== Homo sapiens PURA, Transcriptional activator protein Pur-alpha (entries 1 to 231 of 927) ==

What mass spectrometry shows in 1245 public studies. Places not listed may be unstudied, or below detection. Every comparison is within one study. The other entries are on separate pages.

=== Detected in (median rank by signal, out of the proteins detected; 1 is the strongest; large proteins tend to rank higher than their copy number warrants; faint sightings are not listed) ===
• dentate gyrus | #72 of 4900 (1 study)
• Purkinje cells | #100 of 3400 (1 study)
• entorhinal cortex | #140 of 4800 (1 study)
• pheochromocytoma cells | #150 of 3600 (1 study)
• perirhinal cortex | #200 of 4900 (1 study)
• CA1 region of hippocampus | #240 of 5300 (1 study)
• temporal cortex | #240 of 4800 (2 studies, 230 to 240)
• sensorimotor cortex | #210 of 3200 (1 study)
• middle temporal gyrus | #220 of 3200 (1 study)
• neural retina | #120 of 810 (1 study)
• pancreatic neuroendocrine neoplasm | #380 of 7000 (1 study)
• cerebellum | #320 of 3700 (5 studies, 230 to 580)
• cerebral cortex | #390 of 5500 (5 studies, 240 to 650)
• premotor cortex | #330 of 3700 (1 study)
• skin tumor | #480 of 6500 (1 study)
• articular chondrocytes | #520 of 7200 (1 study)
• temporal lobe | #380 of 3800 (1 study)
• brain | #420 of 4300 (6 studies, 240 to 540)
• medulloblastoma tumor | #600 of 8300 (1 study)
• frontal cortex | #390 of 3500 (6 studies, 160 to 1000)
• retina | #430 of 4100 (2 studies, 400 to 450)
• motor cortex | #380 of 3000 (1 study)
• cartilage chondrocytes | #380 of 3100 (1 study)
• hippocampus | #460 of 4100 (4 studies, 220 to 530)
• paraganglioma | #430 of 3500 (1 study)
• anterior lens capsule | #550 of 5500 (1 study)
• occipital cortex | #460 of 3800 (1 study)
• endometrium | #480 of 4000 (1 study)
• olfactory bulb | #430 of 3000 (2 studies, 420 to 430)
• TT cells | #700 of 8100 (1 study)
• melanoma tumor | #410 of 2700 (1 study)
• substantia nigra | #450 of 3200 (4 studies, 310 to 540)
• kidney tubules | #560 of 5000 (1 study)
• adrenal gland | #640 of 6300 (3 studies, 280 to 830)
• thyroid gland | #510 of 4000 (3 studies, 470 to 570)
• iPSC-derived retinal pigment epithelium | #710 of 7600 (1 study)
• thoracic aorta | #690 of 6800 (1 study)
• retinal pigment epithelium | #710 of 7100 (1 study)
• soleus muscle | #510 of 3600 (1 study)
• dorsolateral prefrontal cortex | #460 of 2800 (1 study)
• BT40 cells | #590 of 4600 (1 study)
• exocrine pancreas | #680 of 5800 (2 studies, 540 to 830)
• brainstem | #570 of 4000 (1 study)
• medulla oblongata | #500 of 2900 (1 study)
• KCNR cells | #860 of 8700 (1 study)
• amygdala | #390 of 1700 (1 study)
• pericytes | #750 of 6500 (1 study)
• prostate | #480 of 2500 (4 studies, 420 to 960)
• stratum corneum | #570 of 3500 (1 study)
• metastatic pancreatic ductal adenocarcinoma tumor | #810 of 7000 (1 study)
• trigeminal ganglion | #470 of 2300 (1 study)
• glomerulus | #400 of 1600 (6 studies, 220 to 640)
• skin organoid epidermis | #820 of 7100 (1 study)
• glomeruli | #610 of 3800 (2 studies, 600 to 630)
• intervertebral disc | #370 of 1400 (1 study)
• lymph node | #450 of 2000 (1 study)
• exocrine pancreas parenchyma | #500 of 2500 (1 study)
• pericytes (Homo sapiens with Human immunodeficiency virus 1 with Severe acute respiratory syndrome coronavirus 2) | #820 of 6500 (1 study)
• pericytes (Homo sapiens with Severe acute respiratory syndrome coronavirus 2) | #830 of 6500 (1 study)
• pancreatic stroma | #460 of 2000 (1 study)
• parietal cortex | #630 of 3700 (1 study)
• outer annulus fibrosus | #410 of 1500 (1 study)
• iris | #550 of 2800 (1 study)
• MNT-1 cells | #800 of 5800 (2 studies, 790 to 800)
• prefrontal cortex | #420 of 1600 (3 studies, 410 to 460)
• high-grade glioma | #620 of 3500 (2 studies, 610 to 630)
• Mast97 cells | #990 of 8700 (1 study)
• amnion | #490 of 2100 (1 study)
• valve interstitial cells | #940 of 7600 (1 study)
• MD55A3 cells | #980 of 7700 (1 study)
• MAST109 cells | #1000 of 8700 (1 study)
• intervertebral disc (Homo sapiens with Mycobacterium tuberculosis) | #420 of 1400 (1 study)
• dental pulp | #340 of 870 (1 study)
• intestinal organoid monolayers (Homo sapiens with microbial community) | #920 of 6300 (1 study)
• right atrium | #840 of 5200 (2 studies, 750 to 930)
• peripheral blood mononuclear cells | #920 of 6100 (4 studies, 810 to 1100)
• fibroblasts (Homo sapiens with Human betaherpesvirus 5) | #980 of 6900 (1 study)
• IMR-90 cells | #1000 of 7500 (1 study)
• lens | #370 of 980 (1 study)
• CD4+CCR6+ T cells | #840 of 5000 (1 study)
• microglia | #1000 of 7200 (1 study)
• ovary | #720 of 3600 (2 studies, 500 to 950)
• nasal epithelium ALI culture | #800 of 4300 (1 study)
• nasal epithelium ALI culture (Homo sapiens with Severe acute respiratory syndrome coronavirus 2) | #800 of 4300 (1 study)
• vertebra | #940 of 5700 (1 study)
• interventricular septum | #920 of 5400 (1 study)
• skeletal muscle fibers | #580 of 2200 (7 studies, 380 to 1400)
• temporal artery | #800 of 4200 (1 study)
• naive T cells | #920 of 5400 (1 study)
• low-grade serous ovarian carcinoma cell lines | #920 of 5500 (1 study)
• DKFZ-BT40 cells | #940 of 5600 (1 study)
• CD3+ T cells | #700 of 3100 (1 study)
• meninges | #670 of 2800 (2 studies, 550 to 790)
• TIG-3 cells | #1100 of 6700 (1 study)
• meningioma | #600 of 2100 (1 study)
• iPSC-derived cardioids | #890 of 4600 (1 study)
• bone marrow plasma cells | #920 of 4900 (2 studies, 380 to 1500)
• SNU-423 cells | #1100 of 6600 (1 study)
• myocardium | #700 of 2800 (1 study)
• MEG-01 cells | #1100 of 7300 (2 studies, 760 to 1500)
• Patu-T cells | #710 of 2800 (1 study)
• spleen | #770 of 3200 (1 study)
• left ventricle | #960 of 5000 (5 studies, 570 to 1100)
• mammary epithelial and breast cancer cell lines | #900 of 4300 (1 study)
• infrarenal aorta | #660 of 2300 (1 study)
• brain parenchyma | #330 of 570 (1 study)
• upper respiratory tract swabs (Homo sapiens with Severe acute respiratory syndrome coronavirus 2) | #490 of 1200 (1 study)
• air-liquid interface bronchial epithelial cultures (Homo sapiens with Rhinovirus C) | #610 of 1900 (1 study)
• cardiac fibroblasts | #880 of 3900 (1 study)
• HFFF2 cells (Homo sapiens with Human betaherpesvirus 5) | #1200 of 6800 (1 study)
• left atrium | #1000 of 5300 (1 study)
• red blood cells | #320 of 490 (3 studies, 300 to 520)
• kidney cortex | #800 of 3100 (3 studies, 360 to 1500)
• 3D bone model | #830 of 3300 (1 study)
• adipose tissue mast cells | #780 of 3000 (1 study)
• telencephalic organoids | #1100 of 5900 (1 study)
• neurons | #1100 of 5800 (1 study)
• breast | #740 of 2600 (5 studies, 460 to 1500)
• kidney | #790 of 3000 (9 studies, middle half 700 to 1000)
• pancreatic islets | #1000 of 4700 (3 studies, 340 to 1100)
• double-positive cells | #1100 of 5800 (1 study)
• occipital artery | #950 of 4200 (1 study)
• white matter | #660 of 2000 (6 studies, 300 to 820)
• PEO1 cells | #1200 of 6300 (1 study)
• CD8+ T cell clones | #800 of 2800 (1 study)
• limbal epithelial stem cells | #960 of 4100 (1 study)
• HFFF2 cells | #1200 of 6700 (1 study)
• kidney tubulointerstitium | #1200 of 6800 (1 study)
• AMO-1 cells | #940 of 3900 (2 studies, 420 to 1500)
• SNU-C5 cells (Homo sapiens with Escherichia coli) | #1400 of 9100 (1 study)
• conventional CD4+ T cells | #820 of 3000 (1 study)
• pancreatic tumor | #1100 of 5100 (4 studies, 580 to 1100)
• type 1 skeletal muscle fibers | #650 of 1900 (1 study)
• thrombus | #730 of 2300 (1 study)
• memory T cells | #1100 of 5500 (1 study)
• LNCaP cells | #1100 of 5000 (8 studies, middle half 970 to 1200)
• BLM cells | #1300 of 7700 (1 study)
• primary hepatocytes | #1100 of 5400 (2 studies, 1000 to 1200)
• KMS-34 cells | #1000 of 4700 (1 study)
• astrocytes (Homo sapiens with Human immunodeficiency virus 1 with Severe acute respiratory syndrome coronavirus 2) | #1100 of 5600 (1 study)
• NCI-H292 cells | #1200 of 6000 (1 study)
• SEM cells | #1400 of 8100 (1 study)
• chronic lymphocytic leukemia cells | #950 of 3800 (3 studies, 800 to 1300)
• vertebra bone marrow | #1100 of 5400 (1 study)
• bile duct | #810 of 2800 (2 studies, 570 to 1100)
• UPMD2 cells | #880 of 3200 (1 study)
• coronary artery | #460 of 880 (1 study)
• rectal cancer | #1000 of 4000 (1 study)
• placenta | #710 of 2000 (2 studies, 600 to 820)
• testis | #990 of 3900 (2 studies, 130 to 1800)
• tumor | #1300 of 6200 (1 study)
• platelets | #820 of 2600 (6 studies, 310 to 1500)
• astrocytes (Homo sapiens with Severe acute respiratory syndrome coronavirus 2) | #1200 of 5600 (1 study)
• KURAMOCHI cells | #1100 of 5100 (1 study)
• left ventricle myocardium | #840 of 2700 (2 studies, 640 to 1000)
• A375 cells | #1200 of 5900 (14 studies, middle half 1200 to 1700)
• regulatory T cells | #900 of 3100 (1 study)
• myoblasts | #940 of 3400 (1 study)
• dermal fibroblasts | #1200 of 5700 (9 studies, middle half 930 to 2100)
• craniopharyngioma | #970 of 3600 (1 study)
• astrocytes | #1200 of 5600 (1 study)
• Ishikawa cells | #1200 of 5400 (2 studies, 1100 to 1300)
• subcutaneous adipose tissue | #910 of 3100 (4 studies, 640 to 1300)
• olfactory mucosa | #940 of 3300 (1 study)
• oral squamous cell carcinoma | #1100 of 4600 (1 study)
• mature scar | #610 of 1400 (1 study)
• lung adenocarcinoma cells | #1400 of 7100 (2 studies, 560 to 2200)
• RCC4 cells | #1300 of 6300 (1 study)
• SK-OV-3 cells | #1000 of 3900 (5 studies, 500 to 1700)
• giant cell tumor of bone cells | #1400 of 7000 (1 study)
• osteoblasts | #1400 of 7100 (1 study)
• sweat | #500 of 920 (2 studies, 500 to 510)
• myoblasts (Homo sapiens with Zika virus) | #960 of 3300 (1 study)
• metastatic tumor | #770 of 2100 (1 study)
• anus | #850 of 2600 (1 study)
• epidermis | #840 of 2400 (2 studies, 840 to 850)
• LGG275 astrocytoma cells | #1200 of 5300 (1 study)
• skin mast cells | #920 of 2900 (1 study)
• bone marrow stromal cells | #910 of 2800 (2 studies, 770 to 1000)
• lung | #970 of 3200 (10 studies, middle half 780 to 1400)
• HEK293T cells (Homo sapiens with Severe acute respiratory syndrome coronavirus 2) | #1200 of 5200 (1 study)
• KM12C cells | #1400 of 6800 (1 study)
• heart | #900 of 2800 (5 studies, 710 to 1500)
• type 2 skeletal muscle fibers | #750 of 1900 (1 study)
• blood platelets | #880 of 2600 (4 studies, 720 to 1100)
• SNU-C5 cells | #1500 of 8000 (1 study)
• pancreas | #1000 of 3600 (6 studies, 380 to 1100)
• U251 cells | #1300 of 5400 (3 studies, 1200 to 2400)
• lymphoma cell lines | #1700 of 9100 (1 study)
• colon submucosa/wall | #960 of 3000 (1 study)
• choroid plexus organoids | #1400 of 6300 (1 study)
• jejunal mucosa | #1400 of 6400 (1 study)
• CaOV3 cells | #1200 of 5000 (1 study)
• teratoma | #1000 of 3400 (1 study)
• HEK293 Flp-In cells | #1600 of 8400 (1 study)
• medulloblastoma | #1500 of 7700 (2 studies, 580 to 2500)
• left atrial appendage | #830 of 2200 (1 study)
• liver | #1200 of 4700 (21 studies, middle half 1100 to 1600)
• breast tumor | #1100 of 4100 (7 studies, 830 to 1700)
• skull | #1200 of 4200 (2 studies, 900 to 1400)
• SK-MEL-147 cells | #1600 of 8000 (1 study)
• small airway | #920 of 2600 (1 study)
• mammary gland | #560 of 950 (1 study)
• OVCAR-8 cells | #1400 of 6000 (3 studies, 740 to 2900)
• jejunal enterocytes | #1400 of 6200 (1 study)
• OV231 cells | #1500 of 7200 (1 study)
• semen | #770 of 1800 (1 study)
• WM239A cells | #1500 of 7200 (1 study)
• glioma stem cells | #1500 of 7000 (3 studies, 990 to 2800)
• 451Lu cells | #1100 of 4000 (1 study)
• blood | #850 of 2200 (2 studies, 500 to 1200)
• skeletal muscle | #850 of 2200 (15 studies, middle half 670 to 1100)
• midbrain organoids | #1200 of 4400 (2 studies, 780 to 1600)
• carotid atherosclerotic plaque | #1000 of 3000 (2 studies, 970 to 1100)
• carotid artery | #860 of 2200 (1 study)
• OVSAHO cells | #1300 of 5000 (1 study)
• right atrial appendage | #1200 of 3900 (1 study)
• sonicate fluid | #970 of 2700 (1 study)
• melanoma | #1600 of 7300 (3 studies, 790 to 1700)
• bone marrow mesenchymal stem cells | #1200 of 4000 (3 studies, 670 to 1500)
• NCI-H1975 cells | #1700 of 7900 (1 study)
• OVCAR-3 cells | #1600 of 7300 (3 studies, 1200 to 1900)
• skull bone marrow | #1200 of 4300 (1 study)
• COR-L24 cells | #1700 of 8500 (1 study)
• fibroblasts | #1400 of 5700 (6 studies, 970 to 3300)
• bone marrow reticulocytes | #780 of 1700 (1 study)
• HepAD38 cells | #1200 of 4400 (1 study)
• SK-MEL-28 cells | #1600 of 7000 (2 studies, 910 to 2300)
• U-87 MG cells | #1600 of 7400 (3 studies, 1600 to 3800)
• mesangial cells | #1600 of 6800 (1 study)
• olfactory neuroepithelial cells | #1000 of 2900 (1 study)